# Lipids and sterols in stool from children with ulcerative colitis in remission four weeks into treatment (C8 LC-MS, positive mode)

Children newly diagnosed with ulcerative colitis gave stool during their first year of care. After an untreated sample at diagnosis, they were treated with mesalamine, an anti-inflammatory aminosalicylate, with or without corticosteroids first. These samples come from week 4, in children whose disease was inactive by the Pediatric Ulcerative Colitis Activity Index. Lipids were extracted with isopropanol and measured by reversed-phase LC-MS.

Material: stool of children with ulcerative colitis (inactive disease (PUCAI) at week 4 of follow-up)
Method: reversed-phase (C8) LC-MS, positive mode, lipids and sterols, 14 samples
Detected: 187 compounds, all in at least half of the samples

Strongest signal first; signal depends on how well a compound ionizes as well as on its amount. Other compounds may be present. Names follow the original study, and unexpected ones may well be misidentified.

TG 54:3
TG 54:4
TG 54:5
TG 54:6
TG 52:4
TG 52:3
TG 54:7
TG 52:2
DG 36:2
DG 36:3
TG 54:2
DG 36:4
TG 50:2
DG 34:1
TG 50:1
TG 52:1
DG 34:2
MG 18:2
TG 56:3
TG 54:1
Coenzyme Q10
TG 56:2
TG 52:5
DG 36:1
TG 58:2
LPC 17:0
TG 52:0
CE 18:2
TG 56:4
TG 60:2
TG 58:3
MG 18:0
CE 18:1
TG 50:0
TG 50:3
TG 56:1
SM 18:1;O2/16:0
Coenzyme Q9
Cholesterol
CE 18:0
TG 56:5
DG 36:0
TG 60:3
DG 38:2
Cholesterol glucoside or Cholesterol galactoside
DG 34:0
TG 48:0
CE 20:3 [detected in 13 of 14]
DG 32:0
Cer 18:1;O2/16:0
DG 38:1
TG 58:1 [detected in 12 of 14]
TG 48:2
TG 50:4
SM 18:1;O2/24:1
DG 34:3
PC 36:4
LPC 16:0
TG 48:1
TG 53:3
5beta-Cholestan-3-one
Linoleoyl ethanolamide
CE 16:0
TG 53:2
DG 38:3 [detected in 13 of 14]
PC 32:0
CE 20:4
LPC 18:0
DG 32:1
PC 34:1
beta-Tocopherol
TG 48:3
TG 54:8
TG 52:6 [detected in 13 of 14]
TG 51:2
Cer 18:1;O2/24:1
PC 36:2
SM 18:1;O2/24:0
Cer 18:1;O2/24:0
TG 46:1
DG 32:2
Sitosterol
TG 47:0 [detected in 12 of 14]
Cer 18:1;O2/22:0
PC 34:2
TG 49:2 [detected in 13 of 14]
TG 46:0
LPC 16:1
LPC 20:3
CE 16:1 [detected in 13 of 14]
DG 30:0
CE 18:3
DG 38:4
Cer 18:1;O2/18:0
LPE 16:0
DG 35:2
PC 36:1
Sphingosine
TG 51:3
SM 18:1;O2/22:0 [detected in 13 of 14]
DG 31:0
TG 62:3 [detected in 12 of 14]
TG 42:0
TG 44:1
SM 18:1;O2/18:0
TG 44:0
PC P-34:0 or PC O-34:1
TG 46:2
TG 45:0
TG 49:1 [detected in 13 of 14]
DG 35:1
PC P-38:5 or PC O-38:6
PC 34:3
PC P-33:0 or PC O-33:1
PC 36:3
PC P-34:2 or PC O-34:3 [detected in 12 of 14]
Campesterol
LPC 18:1
TG 47:1 [detected in 13 of 14]
TG 51:1
LPC O-18:0
TG 55:3
MG 14:0
TG 50:5 [detected in 13 of 14]
TG 57:2
MG 16:1
TG 44:2
Stigmastane-3,6-dione
TG 49:0 [detected in 11 of 14]
TG 51:4 [detected in 13 of 14]
PC 34:0 [detected in 13 of 14]
CE 22:4 [detected in 12 of 14]
TG 47:2
7-Dehydrodesmosterol
Cer 18:1;O2/20:0
PC 38:6 [detected in 9 of 14]
TG 49:3 [detected in 13 of 14]
CE 22:5 [detected in 12 of 14]
CE 22:6 [detected in 13 of 14]
Cer 18:1;O2/14:0
PE 36:0
PE P-34:2 or PE O-34:3 [detected in 10 of 14]
delta-Tocopherol
SM 18:1;O2/22:1 [detected in 13 of 14]
TG 56:6 [detected in 10 of 14]
TG 51:0 [detected in 13 of 14]
LPE 18:0
PC 31:0
TG 45:1
DG 38:5 [detected in 12 of 14]
CE 14:0 [detected in 12 of 14]
TG 43:0 [detected in 11 of 14]
PC P-38:3 or PC O-38:4 [detected in 12 of 14]
PC P-36:1 or PC O-36:2 [detected in 12 of 14]
LPC 18:2
TG 56:7 [detected in 11 of 14]
CE 20:5
Piperine [detected in 13 of 14]
LPC 24:0 [detected in 12 of 14]
SM 18:1;O2/16:1 [detected in 11 of 14]
PC P-36:0 or PC O-36:1 [detected in 13 of 14]
SM 18:1;O2/20:0 [detected in 8 of 14]
SM 18:1;O2/18:1 [detected in 13 of 14]
TG 46:3 [detected in 12 of 14]
PC 30:0
TG 54:9 [detected in 9 of 14]
PC 38:4 [detected in 7 of 14]
LPC 20:5 [detected in 11 of 14]
TG 48:4 [detected in 13 of 14]
LPE 18:1
PC 32:1 [detected in 12 of 14]
TG 58:6 [detected in 9 of 14]
PC P-36:3 or PC O-36:4 [detected in 13 of 14]
PC 36:0
Menaquinone-4 [detected in 13 of 14]
TG 58:7 [detected in 9 of 14]
TG 56:8 [detected in 12 of 14]
PE 32:0 [detected in 8 of 14]
TG 46:4 [detected in 10 of 14]
LPC 19:0
PC P-34:1 or PC O-34:2 [detected in 8 of 14]
PC 38:2 [detected in 8 of 14]
LPC 14:0 [detected in 10 of 14]
TG 58:10 [detected in 10 of 14]
Betulinic acid [detected in 11 of 14]
LPE 18:2 [detected in 9 of 14]
TG 58:9 [detected in 8 of 14]

Triacylglycerols and diacylglycerols with mostly C18 unsaturated chains dominate, as expected for unabsorbed dietary fat and its breakdown products. Cholesterol was detected along with 5β-cholestan-3-one (coprostanone), an intermediate of the bacterial reduction of cholesterol to coprostanol.